# PSMB10 – Proteasome subunit beta type-10, Bos taurus

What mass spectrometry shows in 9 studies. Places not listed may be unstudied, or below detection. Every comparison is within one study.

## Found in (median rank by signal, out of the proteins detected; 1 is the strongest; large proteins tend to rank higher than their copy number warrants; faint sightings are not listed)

peripheral blood lymphocytes  no. 1200 of 1900 (1 study)
testis  no. 1900 of 4400 (1 study)
submandibular gland  no. 1700 of 3100 (1 study)
myoblasts  no. 2600 of 4800 (1 study)
anterior pituitary  no. 2300 of 3800 (1 study)
MDBK cells (Bos taurus with Caprine alphaherpesvirus 1)  no. 2100 of 3100 (1 study)
kidney  no. 3000 of 5200 (1 study)

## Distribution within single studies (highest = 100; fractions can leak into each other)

endometrium decellularized extracellular matrix 100, oviduct decellularized extracellular matrix 54, ovarian medulla decellularized extracellular matrix 38, ovarian cortex decellularized extracellular matrix 32

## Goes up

conventional differentiation medium vs undifferentiated myoblasts in myoblast medium [primary bovine myoblast lines derived from skeletal muscle and expanded in culture]: 1.4× (n=2)

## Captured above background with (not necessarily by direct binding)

anti-PA200 pull-down vs OX8 control antibody pull-down [immunoprecipitates from bovine testis]: 290× (n=4)
MCP21 (anti-alpha2) pull-down vs OX8 control antibody pull-down [immunoprecipitates from bovine testis]: 1500× (n=4)
anti-alpha4s pull-down vs OX8 control antibody pull-down [immunoprecipitates from bovine testis]: 21× (n=4)

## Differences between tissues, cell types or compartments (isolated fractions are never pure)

endometrium vs oviduct [Bos taurus decellularized extracellular matrix]: 1.7× higher (n=10)